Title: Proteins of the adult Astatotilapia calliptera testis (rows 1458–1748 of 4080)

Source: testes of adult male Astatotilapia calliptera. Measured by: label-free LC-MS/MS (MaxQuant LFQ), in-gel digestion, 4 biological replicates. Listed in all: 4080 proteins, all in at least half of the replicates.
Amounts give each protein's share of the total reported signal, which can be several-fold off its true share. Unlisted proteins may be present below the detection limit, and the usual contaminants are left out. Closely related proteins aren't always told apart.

id,protein_name,share (ppm),found_in
fkbp9,FKBP prolyl isomerase 9,97,4/4
metap1,methionyl aminopeptidase 1,97,4/4
LACTB2,lactamase beta 2,97,4/4
acaca,acetyl-CoA carboxylase alpha,97,4/4
atxn2,ataxin 2,97,4/4
s100a10b,protein S100-P-like,97,4/4
akt2l,AKT serine/threonine kinase 2,97,4/4
ENSACLP00000039231.1,,97,4/4
DNAH10,dynein axonemal heavy chain,97,4/4
pithd1,PITH domain containing 1,96,4/4
dnajb13,DnaJ heat shock protein fam,96,4/4
rgn,regucalcin,96,4/4
RPS17,40S ribosomal protein S17,96,4/4
prpf18,pre-mRNA processing factor 18,96,4/4
mcmbp,minichromosome maintenance compl,96,4/4
ENSACLP00000024064.1,,96,4/4
ENSACLP00000004904.1,probable ATP-dependent RNA helicase ddx6,96,4/4
ENSACLP00000037791.1,,95,4/4
pdxka,pyridoxal kinase-like,95,4/4
sf3a3,splicing factor 3a subunit 3,95,4/4
ENSACLP00000029399.1,ras-related protein Rap-1A,95,4/4
cldn11a,claudin 11,95,4/4
dpcd,protein DPCD-like,95,4/4
fth1b,"ferritin, heavy subunit-like",95,4/4
prss1,trypsin-3-like,94,3/4
faf1,Fas associated factor 1,94,4/4
apip,APAF1 interacting protein,94,4/4
BOLA2,bolA-like protein 2,94,4/4
pdhx,"pyruvate dehydrogenase complex,",94,4/4
fbl,fibrillarin,94,4/4
ago2,argonaute RISC catalytic compon,94,4/4
ENSACLP00000012839.1,,94,4/4
cyfip1,cytoplasmic FMR1 interacting,94,4/4
cd81a,CD81 antigen-like,93,4/4
sec11a,"SEC11 homolog A, signal pepti",93,4/4
eps15,epidermal growth factor receptor,93,4/4
CELF2,CUGBP Elav-like family member 2,93,4/4
atp2a2b,sarcoplasmic/endoplasmic reti,93,4/4
ENSACLP00000005455.1,high mobility group protein B2-like,93,4/4
nudt5,nudix (nucleoside diphosphate,93,4/4
NDUFA13,NADH:ubiquinone oxidoreducta,93,4/4
capzb,capping actin protein of muscle,93,4/4
galm,galactose mutarotase,93,4/4
pak2a,serine/threonine-protein kina,93,4/4
rcc2,regulator of chromosome condens,92,4/4
hdac10,histone deacetylase 10,92,4/4
rbp4,retinol binding protein 4,92,4/4
sh3bgrl3,SH3 domain-binding glutamic,92,4/4
smc1b,structural maintenance of chrom,92,4/4
prxl2b,peroxiredoxin like 2B,92,4/4
RAC1,ras-related C3 botulinum toxin,92,4/4
ces3,carboxylesterase 5A-like,92,4/4
rpl34,ribosomal protein L34,92,4/4
agps,alkylglycerone phosphate synth,92,4/4
ENSACLP00000006866.1,uncharacterized LOC113033504,91,4/4
zgc:171772,ribosomal protein L37a,91,4/4
npsn,nephrosin,91,4/4
denr,density-regulated protein,91,4/4
ero1b,endoplasmic reticulum oxidored,91,4/4
ndufab1b,NADH:ubiquinone oxidoreduct,91,4/4
sf3a2,splicing factor 3a subunit 2,91,4/4
ENSACLP00000037520.1,,91,4/4
txnrd2.1,thioredoxin reductase 2,90,4/4
ndufb8,NADH:ubiquinone oxidoreductase,90,4/4
CNOT9,CCR4-NOT transcription comple,90,4/4
fbp1a,"fructose-1,6-bisphosphatase 1-",90,4/4
ENSACLP00000029911.1,,90,4/4
atp6v1d,ATPase H+ transporting V1 su,89,4/4
cycsb,cytochrome c-b,89,4/4
tln2a,talin 2,89,4/4
mov10b.1,putative helicase mov-10-B,89,4/4
suclg2,succinate-CoA ligase GDP-form,89,4/4
hnrnpub,heterogeneous nuclear ribon,89,4/4
acot21,acyl-coenzyme A thioesterase,89,4/4
ftr82,tripartite motif-containing prote,88,4/4
ENSACLP00000008991.1,placenta-specific gene 8 protein-like,88,4/4
lztfl1,leucine zipper transcription f,88,4/4
msto1,misato mitochondrial distributio,88,4/4
ctnnb1,catenin beta 1,88,4/4
xrn2,5-3 exoribonuclease 2,88,4/4
ENSACLP00000010549.1,,88,4/4
ENSACLP00000029713.1,,88,4/4
ENSACLP00000003518.1,,88,4/4
fam114a1,family with sequence similar,88,4/4
ndufs4,NADH:ubiquinone oxidoreducta,88,4/4
rhebl1,"Ras homolog, mTORC1 binding li",88,4/4
adrm1,adhesion regulating molecule 1,88,4/4
gipc1,GIPC PDZ domain containing fam,88,4/4
nudt14,nudix hydrolase 14,88,4/4
ankrd28b,serine/threonine-protein ph,87,4/4
nup98,nucleoporin 98,87,4/4
ENSACLP00000012097.1,ubiquitin-like protein 4A,87,4/4
nup107,nucleoporin 107,87,4/4
lamc1,"laminin, gamma 1",86,4/4
s100u,translation initiation factor,86,4/4
si:dkey-256h2.1,uncharacterized LOC,86,4/4
fhit,fragile histidine triad diadenos,86,4/4
tyms,thymidylate synthetase,86,4/4
pfdn2,prefoldin subunit 2,86,4/4
gstk4,glutathione S-transferase kap,86,4/4
slc25a10,mitochondrial dicarboxylate,86,4/4
ENSACLP00000018016.1,complement factor D-like,86,4/4
pipox,pipecolic acid and sarcosine o,85,4/4
npm1a,nucleophosmin 1a,85,4/4
sbds,SBDS ribosome maturation factor,85,4/4
wdhd1,WD repeat and HMG-box DNA binding,85,4/4
ccdc6a,coiled-coil domain containing,85,4/4
fabp11b,myelin P2 protein-like,85,4/4
psma6l,proteasome subunit alpha type,85,4/4
rad23aa,UV excision repair protein R,85,4/4
galk2,galactokinase 2,85,4/4
sdhc,succinate dehydrogenase complex s,85,4/4
si:ch211-183d21.1,uncharacterized LOC,85,4/4
csnk2a1,casein kinase II subunit alp,85,4/4
sh3gl1b,SH3 domain containing GRB2,85,4/4
cadm1a,cell adhesion molecule 1-like,84,4/4
zgc:103438,,84,4/4
parvaa,alpha-parvin,84,4/4
ENSACLP00000010585.1,paralemmin-1-like,84,4/4
tegt,transmembrane BAX inhibitor motif,83,4/4
tspan36,tetraspanin-36-like,83,4/4
fam120c,family with sequence similari,83,4/4
opa1,OPA1 mitochondrial dynamin lik,83,4/4
clns1a,"chloride channel, nucleotide-s",83,4/4
RPL27A,ribosomal protein L27a,83,4/4
dnmt1,DNA (cytosine-5-)-methyltransfe,83,4/4
EIF4G1,eukaryotic translation initia,83,4/4
ddi2,DNA damage inducible 1 homolog 2,82,4/4
ENSACLP00000009145.1,protein phosphatase 2 catalytic subunit beta,82,4/4
c9,complement C9,82,4/4
enkur,"enkurin, TRPC channel interac",82,4/4
arhgef1b,Rho guanine nucleotide exch,82,4/4
atp6v1e1b,ATPase H+ transporting V1,82,4/4
ENSACLP00000037817.1,synaptogyrin-2-like,82,3/4
adar,adenosine deaminase RNA specifi,82,4/4
nudcd1,NudC domain containing 1,82,4/4
ENSACLP00000023790.1,histone H1-like,82,4/4
bpgm,bisphosphoglycerate mutase,81,4/4
cops7a,COP9 signalosome subunit 7A,81,4/4
nae1,NEDD8 activating enzyme E1 subun,81,4/4
COX5B,cytochrome c oxidase subunit 5,81,4/4
ENSACLP00000004189.1,survival motor neuron protein-like,81,4/4
STRN,striatin,81,4/4
ENSACLP00000025401.1,S100 calcium binding protein A14,81,4/4
serbp1b,plasminogen activator inhibi,81,4/4
seh1l,SEH1-like (S. cerevisiae),81,4/4
aclya,ATP citrate lyase,81,3/4
ENSACLP00000034937.1,,81,4/4
cab39,calcium binding protein 39,81,4/4
aox6,aldehyde oxidase 1,81,4/4
micos13,mitochondrial contact site a,80,4/4
ENSACLP00000023023.1,cell division control protein 42 homolog,80,4/4
DYNC1I2,"dynein, cytoplasmic 1, inte",80,4/4
cpeb1b,cytoplasmic polyadenylation elem,80,4/4
rab24,"RAB24, member RAS oncogene fa",80,4/4
scrn3,secernin 3,80,4/4
caprin1b,cell cycle associated prote,80,4/4
gyg1a,glycogenin-1-like,80,4/4
atp5if1b,ATP synthase inhibitory fa,80,4/4
mtx2,metaxin 2,80,4/4
BTF3,basic transcription factor 3,80,4/4
ENSACLP00000020123.1,ras-related protein Rab-1B,80,4/4
gba2,glucosylceramidase beta 2,79,4/4
sult6b1,sulfotransferase family 6B,79,4/4
cisd2,CDGSH iron sulfur domain 2,79,4/4
ENSACLP00000036246.1,basement membrane-specific heparan sulfate prote,79,4/4
trmt1,tRNA methyltransferase 1,79,4/4
ndufb3,NADH:ubiquinone oxidoreducta,79,4/4
tsta3,tissue specific transplantation,78,4/4
akt1,AKT serine/threonine kinase 1,78,4/4
si:dkey-4e7.3,inosine-uridine prefer,78,4/4
zgc:162816,D-threo-3-hydroxyasparta,78,4/4
coro7,mitochondrial import inner memb,78,4/4
nfs1,NFS1 cysteine desulfurase,78,4/4
acsl4a,acyl-CoA synthetase long chai,78,4/4
sdcbp2,syndecan binding protein (sy,78,4/4
lman2lb,VIP36-like protein,78,4/4
npc2,"Niemann-Pick disease, type C2",78,4/4
upp1,uridine phosphorylase 1,78,4/4
uts2r2,2-oxoglutarate and iron depend,78,4/4
seta,SET nuclear proto-oncogene a,78,4/4
adsl,adenylosuccinate lyase,77,4/4
si:ch73-368j24.12,histone H1.10-like,77,4/4
dnaja2a,DnaJ heat shock protein fami,77,4/4
ENSACLP00000005935.1,,77,4/4
C11orf68,chromosome 3 C11orf68 homolog,77,4/4
rbm46,RNA binding motif protein 46,77,4/4
nmt2,N-myristoyltransferase 2,77,4/4
ENSACLP00000028362.1,cytochrome c oxidase subunit 5Ab,77,4/4
echdc2,enoyl-CoA hydratase domain-cont,77,4/4
lama4,laminin subunit alpha 4,77,4/4
dspb,desmoplakin b,77,2/4
rpap1,RNA polymerase II associated p,77,4/4
vps28,VPS28 subunit of ESCRT-I,76,4/4
aldh3a2b,fatty aldehyde dehydrogenas,76,4/4
eogt,EGF domain specific O-linked N-,76,4/4
vac14,VAC14 component of PIKFYVE comp,76,4/4
sorbs2a,sorbin and SH3 domain contain,76,4/4
ENSACLP00000013937.1,,76,4/4
tln2b,talin 2b,76,4/4
rps6,ribosomal protein S6,76,4/4
scrn2,secernin 2,76,4/4
slc4a1a,solute carrier family 4 member,76,4/4
ENSACLP00000017225.1,"ferritin, middle subunit-like",76,4/4
ENSACLP00000019937.1,,76,4/4
ctnnd1,catenin delta-1-like,76,4/4
ENSACLP00000010805.1,,75,4/4
tspo,translocator protein,75,4/4
tor1,torsin-1A-like,75,4/4
rabggta,Rab geranylgeranyltransferase,75,4/4
marcksl1b,MARCKS-related protein-li,75,4/4
ywhag1,14-3-3 protein gamma-1,74,4/4
ccdc105,coiled-coil domain containin,74,4/4
dhrs11a,dehydrogenase/reductase 11,74,4/4
mfge8b,lactadherin-like,74,4/4
psmd4a,"proteasome 26S subunit, non-",74,4/4
hk1,hexokinase 1,74,4/4
snrpb2,small nuclear ribonucleoprotein p,74,4/4
ap2s1,adaptor related protein compl,74,4/4
uba5,ubiquitin-like modifier activati,74,4/4
kif5ba,kinesin-1 heavy chain,74,4/4
si:ch73-60h1.1,calcium/calmodulin d,74,4/4
ENSACLP00000035910.1,,74,4/4
epb41l3b,erythrocyte membrane prote,74,4/4
grpel1,"GrpE like 1, mitochondrial",74,4/4
PCYOX1L,prenylcysteine oxidase 1 lik,73,4/4
bzw1a,basic leucine zipper and W2 do,73,4/4
ndufb11,NADH:ubiquinone oxidoreduct,73,4/4
pus7,pseudouridine synthase 7,73,4/4
fam162a,family with sequence similari,73,4/4
nudt2,nudix hydrolase 2,73,4/4
clta,clathrin light chain A,73,4/4
ndufb5,NADH:ubiquinone oxidoreductase su,73,4/4
ENSACLP00000007312.1,,73,4/4
eif5,eukaryotic translation initiatio,73,4/4
acot13,acyl-CoA thioesterase 13,73,4/4
ENSACLP00000027995.1,,73,4/4
crk,adapter molecule crk-like,73,4/4
ribc1,RIB43A domain with coiled-coi,72,4/4
ptrhd1,peptidyl-tRNA hydrolase domai,72,4/4
ENSACLP00000019604.1,"acetyl-coenzyme A synthetase 2-like, mitochondrial",72,4/4
tbc1d23,TBC1 domain family member 23,72,4/4
uqcrq,cytochrome b-c1 complex subuni,72,4/4
cox6b2,cytochrome c oxidase subunit,72,4/4
si:dkeyp-104h9.5,si:dkeyp-104h9.5,72,4/4
sel1l,SEL1L adaptor subunit of ERAD E,72,4/4
macrod1,mono-ADP ribosylhydrolase 1,72,4/4
ogt.1,O-linked N-acetylglucosamine (,71,4/4
rer1,retention in endoplasmic retic,71,4/4
patl2,PAT1 homolog 2,71,4/4
stat6,signal transducer and activato,71,4/4
dus3l,dihydrouridine synthase 3 like,71,4/4
swap70b,switch-associated protein 70,71,4/4
adprh,ADP-ribosylarginine hydrolase,71,4/4
hspg2,heparan sulfate proteoglycan 2,71,4/4
zgc:163014,acyl-CoA-binding domain-,71,4/4
DCAF1,DDB1 and CUL4 associated factor 1,71,4/4
apobb.2,apolipoprotein B-100-like,71,4/4
gart,phosphoribosylglycinamide formy,71,4/4
zpr1,ZPR1 zinc finger,71,4/4
WDR77,WD repeat domain 77,71,4/4
ugp2a,UTP--glucose-1-phosphate uridy,70,4/4
mpc2,mitochondrial pyruvate carrier,70,4/4
ggps1,geranylgeranyl diphosphate synt,70,4/4
hdhd2,haloacid dehalogenase like hydr,70,4/4
col1a1b,"collagen, type I, alpha 1b",70,4/4
clint1a,clathrin interactor 1-like,70,4/4
eif4g3a,eukaryotic translation initiat,70,4/4
elavl1a,ELAV-like protein 1,70,4/4
sil1,SIL1 nucleotide exchange factor,70,4/4
stim1a,stromal interaction molecule 1-,70,4/4
ENSACLP00000018218.1,prostaglandin reductase 1-like,70,4/4
NCBP1,nuclear cap binding protein subun,70,4/4
ENSACLP00000006097.1,,70,4/4
api5,apoptosis inhibitor 5,69,4/4
sec31a,"SEC31 homolog A, COPII coat c",69,4/4
pofut1,protein O-fucosyltransferase,69,4/4
SEC61A1,protein transport protein Sec,69,4/4
pdxkb,pyridoxal kinase-like,69,4/4
ENSACLP00000028556.1,,69,4/4
ndufc2,NADH dehydrogenase,69,4/4
ENSACLP00000017771.1,tubulin alpha-1C chain-like,69,4/4
cnbpa,"CCHC-type zinc finger, nucleic",69,4/4
adad1,adenosine deaminase domain contai,69,4/4
dhcr7,7-dehydrocholesterol reductase,69,4/4
eif6,eukaryotic translation initiation f,69,4/4
acbd6,acyl-CoA binding domain containi,69,4/4
ifi35,interferon induced protein 35,69,4/4
nup133,nucleoporin 133,69,4/4
ENSACLP00000003058.1,,69,4/4
nup153,nucleoporin 153,68,4/4